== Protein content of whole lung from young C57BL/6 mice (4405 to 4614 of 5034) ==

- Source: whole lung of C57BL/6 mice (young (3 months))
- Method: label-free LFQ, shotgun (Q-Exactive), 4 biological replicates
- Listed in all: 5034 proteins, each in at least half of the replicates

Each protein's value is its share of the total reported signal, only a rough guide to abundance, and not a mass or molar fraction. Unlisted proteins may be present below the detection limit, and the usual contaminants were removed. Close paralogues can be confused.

gene name,protein,abundance (ppm),found in
Gna14,Guanine nucleotide-binding protein subunit alpha-14,2.7,4/4
Ints2,Integrator complex subunit 2,2.7,2/4
Tmem11,"Transmembrane protein 11, mitochondrial",2.7,3/4
Gbp5,Guanylate-binding protein 5,2.7,3/4
Adrm1,Proteasomal ubiquitin receptor ADRM1,2.7,3/4
Comtd1,Catechol O-methyltransferase domain-containing protein 1,2.7,4/4
Stn1,CST complex subunit STN1,2.7,3/4
Naglu,Alpha-N-acetylglucosaminidase,2.7,4/4
Parn,Poly(A)-specific ribonuclease PARN,2.7,4/4
Cfap251,Cilia- and flagella-associated protein 251,2.7,4/4
Dnmt3a,DNA (cytosine-5)-methyltransferase 3A,2.6,4/4
Ppp1r13b,Apoptosis-stimulating of p53 protein 1,2.6,4/4
C1qtnf12,Adipolin,2.6,4/4
Brms1l,Breast cancer metastasis-suppressor 1-like protein,2.6,4/4
Srpx,Sushi-repeat-containing protein SRPX,2.6,4/4
Pithd1,PITH domain-containing protein 1,2.6,3/4
Tubb3,Tubulin beta-3 chain,2.6,4/4
Acox3,Peroxisomal acyl-coenzyme A oxidase 3,2.6,4/4
Anapc5,Anaphase-promoting complex subunit 5,2.6,4/4
Ptcd3,Small ribosomal subunit protein mS39,2.6,4/4
Hmbox1,Homeobox-containing protein 1,2.6,3/4
Usp46/Usp12,Ubiquitin carboxyl-terminal hydrolase 46,2.6,4/4
Sumo3,Small ubiquitin-related modifier 3,2.6,3/4
Dlc1,Rho GTPase-activating protein 7,2.6,4/4
Gstm7,Glutathione S-transferase Mu 7,2.6,3/4
Rbsn,Rabenosyn-5,2.6,4/4
Znf318,Zinc finger protein 318,2.6,3/4
Gmeb2,Glucocorticoid modulatory element-binding protein 2,2.6,4/4
Taf5,Transcription initiation factor TFIID subunit 5,2.6,3/4
Cog7,Conserved oligomeric Golgi complex subunit 7,2.6,4/4
Slain2,SLAIN motif-containing protein 2,2.6,4/4
Skic3,Superkiller complex protein 3,2.6,4/4
Ccdc102a,Coiled-coil domain-containing protein 102A,2.6,4/4
Isg20,Interferon-stimulated gene 20 kDa protein,2.6,4/4
Plet1,Placenta-expressed transcript 1 protein,2.6,3/4
Eif2b3,Translation initiation factor eIF2B subunit gamma,2.6,4/4
Pwp2,Periodic tryptophan protein 2 homolog,2.6,3/4
Gtf2f2,General transcription factor IIF subunit 2,2.6,4/4
Rpa2,Replication protein A 32 kDa subunit,2.5,4/4
Stx17,Syntaxin-17,2.5,3/4
Elp3,Elongator complex protein 3,2.5,4/4
Nufip2,FMR1-interacting protein NUFIP2,2.5,4/4
S100b,Protein S100-B,2.5,3/4
Ehbp1l1,EH domain-binding protein 1-like protein 1,2.5,3/4
Rbmx2,"RNA-binding motif protein, X-linked 2",2.5,4/4
Slc25a51,Mitochondrial nicotinamide adenine dinucleotide transporter SLC25A51,2.5,4/4
Mob2,MOB kinase activator 2,2.5,3/4
Txnip,Thioredoxin-interacting protein,2.5,4/4
Cep44,Centrosomal protein of 44 kDa,2.5,3/4
Scrn2,Secernin-2,2.5,3/4
Arhgap5,Rho GTPase-activating protein 5,2.5,3/4
Prkd3,Serine/threonine-protein kinase D3,2.5,3/4
Fryl,FRY like transcription coactivator,2.5,4/4
Ppm1d,Protein phosphatase 1D,2.5,3/4
Myl6b,Myosin light chain 6B,2.5,4/4
Sorl1,Sortilin-related receptor,2.5,4/4
Phf6,PHD finger protein 6,2.5,4/4
Rab25,Ras-related protein Rab-25,2.5,3/4
Ehhadh,Peroxisomal bifunctional enzyme,2.5,4/4
Rtf1,RNA polymerase-associated protein RTF1 homolog,2.5,3/4
Tradd,Tumor necrosis factor receptor type 1-associated DEATH domain protein,2.5,3/4
Pam16,Mitochondrial import inner membrane translocase subunit TIM16,2.5,3/4
Tnpo2,Transportin-2,2.5,3/4
Ntaq1,Protein N-terminal glutamine amidohydrolase,2.5,4/4
Tkfc,Triokinase/FMN cyclase,2.5,3/4
H1-6,Histone H1t,2.5,2/4
Urb1,Nucleolar pre-ribosomal-associated protein 1,2.4,4/4
Magt1,Dolichyl-diphosphooligosaccharide--protein glycosyltransferase subunit MAGT1,2.4,3/4
Kmt2d,Histone-lysine N-methyltransferase 2D,2.4,4/4
Rbfox2/Rbfox1,RNA binding protein fox-1 homolog 2,2.4,4/4
Ddx51,ATP-dependent RNA helicase DDX51,2.4,3/4
Creld1,Protein disulfide isomerase Creld1,2.4,4/4
Rgs12,Regulator of G-protein signaling 12,2.4,4/4
Rabgef1,Rab5 GDP/GTP exchange factor,2.4,4/4
Nubpl,Iron-sulfur cluster transfer protein NUBPL,2.4,4/4
Sdf4,45 kDa calcium-binding protein,2.4,3/4
Tgoln1/Tgoln2,Trans-Golgi network integral membrane protein 1,2.4,2/4
Paox,Peroxisomal N(1)-acetyl-spermine/spermidine oxidase,2.4,4/4
Rhbdf1,Inactive rhomboid protein 1,2.4,3/4
Fdx1,"Adrenodoxin, mitochondrial",2.4,3/4
Acbd5,Acyl-CoA-binding domain-containing protein 5,2.4,4/4
Tspan18,Tetraspanin-18,2.4,3/4
Hectd1,E3 ubiquitin-protein ligase HECTD1,2.4,4/4
Qpct,Glutaminyl-peptide cyclotransferase,2.4,3/4
Rfc1,Replication factor C subunit 1,2.4,3/4
Znf532,Zinc finger protein 532,2.4,3/4
Nudcd2,NudC domain-containing protein 2,2.4,2/4
Scaf1,"Splicing factor, arginine/serine-rich 19",2.4,4/4
Wdr26,WD repeat-containing protein 26,2.4,3/4
Cactin,Splicing factor Cactin,2.4,4/4
Mup2,Major urinary protein 2,2.4,2/4
Nr2f2/Nr2f1,COUP transcription factor 2,2.3,4/4
Ncf4,Neutrophil cytosol factor 4,2.3,3/4
Ciao2b,Cytosolic iron-sulfur assembly component 2B,2.3,3/4
Slc25a35,Solute carrier family 25 member 35,2.3,4/4
Akap8l,A-kinase anchor protein 8-like,2.3,4/4
Eif2b4,Translation initiation factor eIF2B subunit delta,2.3,4/4
Rdh13,Retinol dehydrogenase 13,2.3,4/4
Rrp9,U3 small nucleolar RNA-interacting protein 2,2.3,4/4
Fam136a,Protein FAM136A,2.3,4/4
Tamalin,General receptor for phosphoinositides 1-associated scaffold protein,2.3,2/4
Itga9,Integrin alpha-9,2.3,2/4
Ift80,Intraflagellar transport protein 80 homolog,2.3,4/4
Plcl1,Inactive phospholipase C-like protein 1,2.3,3/4
Brd9,Bromodomain-containing protein 9,2.3,4/4
Cfap53,Cilia- and flagella-associated protein 53,2.3,4/4
Mrpl40,Large ribosomal subunit protein mL40,2.3,2/4
Brd7,Bromodomain-containing protein 7,2.3,3/4
Fbxo28,F-box only protein 28,2.3,4/4
Far1,Fatty acyl-CoA reductase 1,2.3,4/4
Rab4a,Ras-related protein Rab-4A,2.3,2/4
Tada3,Transcriptional adapter 3,2.3,3/4
Dnaaf10,Dynein axonemal assembly factor 10,2.3,3/4
Pum2,Pumilio homolog 2,2.3,4/4
Pxk,PX domain-containing protein kinase-like protein,2.3,4/4
Mlip,Muscular LMNA-interacting protein,2.3,3/4
Hgfac,Hepatocyte growth factor activator serine protease,2.3,2/4
Tbc1d15,TBC1 domain family member 15,2.3,4/4
Ndst1,Bifunctional heparan sulfate N-deacetylase/N-sulfotransferase 1,2.3,4/4
Hspbp1,Hsp70-binding protein 1,2.3,4/4
RO60,RNA-binding protein Ro60,2.3,4/4
Nde1,Nuclear distribution protein nudE homolog 1,2.3,4/4
Scd1/Scd2/Scd3,Acyl-CoA desaturase 1,2.3,4/4
Ubl7,Ubiquitin-like protein 7,2.3,3/4
Aup1,Lipid droplet-regulating VLDL assembly factor AUP1,2.3,4/4
Ubac1,Ubiquitin-associated domain-containing protein 1,2.3,2/4
Pfkfb2,"6-phosphofructo-2-kinase/fructose-2,6-bisphosphatase 2",2.3,3/4
Wdfy4,WD repeat- and FYVE domain-containing protein 4,2.3,4/4
Gmpr,GMP reductase 1,2.3,4/4
Nrbp2,Nuclear receptor-binding protein 2,2.3,4/4
Jade2,E3 ubiquitin-protein ligase Jade-2,2.2,3/4
Snrnp27,U4/U6.U5 small nuclear ribonucleoprotein 27 kDa protein,2.2,2/4
Lrrc7,Leucine-rich repeat-containing protein 7,2.2,3/4
Zc3h13,Zinc finger CCCH domain-containing protein 13,2.2,4/4
B3glct,"Beta-1,3-glucosyltransferase",2.2,3/4
Ndufaf7,"Protein arginine methyltransferase NDUFAF7, mitochondrial",2.2,4/4
Mtcl2,Microtubule cross-linking factor 2,2.2,4/4
Fkbp5,Peptidyl-prolyl cis-trans isomerase FKBP5,2.2,4/4
Nop9,Nucleolar protein 9,2.2,4/4
Ttc7a,Tetratricopeptide repeat protein 7A,2.2,4/4
Hdac7,Histone deacetylase 7,2.2,3/4
Ppan,Suppressor of SWI4 1 homolog,2.2,4/4
Cd2bp2,CD2 antigen cytoplasmic tail-binding protein 2,2.2,3/4
Rilpl1,RILP-like protein 1,2.2,4/4
Cldn3,Claudin-3,2.2,4/4
Etv6,Transcription factor ETV6,2.2,4/4
Ubxn7,UBX domain-containing protein 7,2.2,3/4
Gigyf2,GRB10-interacting GYF protein 2,2.2,3/4
Ccdc25,Coiled-coil domain-containing protein 25,2.2,4/4
Cwf19l1,CWF19-like protein 1,2.2,4/4
Bckdk,Branched-chain alpha-ketoacid dehydrogenase kinase,2.2,4/4
Utp3,Something about silencing protein 10,2.2,4/4
Rrp12,RRP12-like protein,2.2,4/4
Lurap1l,Leucine rich adaptor protein 1-like,2.2,4/4
Synrg,Synergin gamma,2.2,4/4
Rnf20,E3 ubiquitin-protein ligase BRE1A,2.2,3/4
Sgf29,SAGA-associated factor 29,2.2,4/4
Dock11,Dedicator of cytokinesis protein 11,2.2,3/4
Ube3b,Ubiquitin-protein ligase E3B,2.2,3/4
Pbxip1,Pre-B-cell leukemia transcription factor-interacting protein 1,2.2,4/4
Mink1,Misshapen-like kinase 1,2.1,4/4
Spryd4,SPRY domain-containing protein 4,2.1,4/4
Ccdc6,Coiled-coil domain-containing protein 6,2.1,4/4
Noc2l,Nucleolar complex protein 2 homolog,2.1,4/4
Inhbe,Inhibin beta E chain,2.1,4/4
Ehmt2,Histone-lysine N-methyltransferase EHMT2,2.1,4/4
Ccdc88c,Protein Daple,2.1,3/4
Cep89,Centrosomal protein of 89 kDa,2.1,3/4
Pknox2/Pknox1,Homeobox protein PKNOX2,2.1,3/4
Znf280c,Zinc finger protein 280C,2.1,3/4
Srek1,Splicing regulatory glutamine/lysine-rich protein 1,2.1,4/4
Ift70b/Ift70a1/Ift70a2,Intraflagellar transport protein 70B,2.1,3/4
Osbpl2,Oxysterol-binding protein-related protein 2,2.1,3/4
Cabin1,Calcineurin-binding protein cabin-1,2.1,4/4
Oas1a,2'-5'-oligoadenylate synthase 1A,2.1,4/4
Ift20,Intraflagellar transport protein 20 homolog,2.1,4/4
Hebp1,Heme-binding protein 1,2.1,2/4
Cbfb,Core-binding factor subunit beta,2.1,4/4
Zc2hc1a,Zinc finger C2HC domain-containing protein 1A,2.1,4/4
Atp6ap2,Renin receptor,2.1,4/4
Rbm12b2/Rbm12b1,RNA-binding protein 12B-B,2.1,3/4
Apob,Apolipoprotein B-100,2.1,2/4
Tspan14,Tetraspanin-14,2.1,4/4
Tmem119,Transmembrane protein 119,2.1,4/4
Rwdd1,RWD domain-containing protein 1,2.1,2/4
3110040N11Rik,UPF0235 protein C15orf40 homolog,2.1,4/4
Cfap70,Cilia- and flagella-associated protein 70,2,4/4
Ccdc91,Coiled-coil domain-containing protein 91,2,4/4
Cacnb2,Voltage-dependent L-type calcium channel subunit beta-2,2,4/4
Trappc9,Trafficking protein particle complex subunit 9,2,3/4
Luc7l,Putative RNA-binding protein Luc7-like 1,2,4/4
Lman2l,VIP36-like protein,2,3/4
Arhgap35,Rho GTPase-activating protein 35,2,3/4
Atp6v1c2,V-type proton ATPase subunit C 2,2,4/4
Ggct,Gamma-glutamylcyclotransferase,2,3/4
Mrps5,Small ribosomal subunit protein uS5m,2,4/4
Ecm2,Extracellular matrix protein 2,2,3/4
Spryd7,SPRY domain-containing protein 7,2,3/4
Zmat2,Zinc finger matrin-type protein 2,2,4/4
Borcs5,BLOC-1-related complex subunit 5,2,3/4
Zmym4,Zinc finger MYM-type protein 4,2,3/4
Dnm1,Dynamin-1,2,3/4
Rap2b,Ras-related protein Rap-2b,2,3/4
Dpp7,Dipeptidyl peptidase 2,2,3/4
Rtn4ip1,"NAD(P)H oxidoreductase RTN4IP1, mitochondrial",2,3/4
Ercc3,General transcription and DNA repair factor IIH helicase/translocase subunit XPB,2,4/4
Lpin2,Phosphatidate phosphatase LPIN2,2,4/4
Usp54,Ubiquitin carboxyl-terminal hydrolase 54,2,3/4
Mbd3,Methyl-CpG-binding domain protein 3,2,3/4
Lsm1,U6 snRNA-associated Sm-like protein LSm1,2,2/4